== GATD3, Glutamine amidotransferase class 1 domain containing 3, Chlorocebus sabaeus [A0A0D9R6B8] ==

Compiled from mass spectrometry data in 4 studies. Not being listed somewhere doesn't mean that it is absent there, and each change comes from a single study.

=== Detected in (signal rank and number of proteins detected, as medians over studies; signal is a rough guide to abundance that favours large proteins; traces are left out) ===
- Vero E6 cells (Chlorocebus sabaeus with Severe acute respiratory syndrome coronavirus 2); no. 1300 of 4400 (3 studies, 500 to 1900)
- Vero E6 cells; no. 1600 of 5100 (2 studies, 460 to 2700)
- COS-7 cells; no. 2900 of 7900 (1 study)